## femX Lipid II:glycine glycyltransferase in Staphylococcus aureus

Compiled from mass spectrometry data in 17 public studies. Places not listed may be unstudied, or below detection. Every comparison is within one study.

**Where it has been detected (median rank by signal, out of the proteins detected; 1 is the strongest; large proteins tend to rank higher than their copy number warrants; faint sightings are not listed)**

• cultured cells	rank 370 of 1400 (17 studies, middle half 310 to 460)

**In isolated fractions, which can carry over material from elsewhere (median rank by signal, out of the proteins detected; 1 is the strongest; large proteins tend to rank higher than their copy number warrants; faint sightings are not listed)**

• cultured cells, cell surface	rank 220 of 750 (1 study)

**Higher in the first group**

• growth in milk vs growth on BHI — Staphylococcus aureus JE2 (MRSA) cultures grown on agar — 1.5× (n=5)

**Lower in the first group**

• 6 h vs 3 h of growth — secreted proteins from Staphylococcus aureus USA300 LAC cultures grown in TSB — 1.9× (n=4)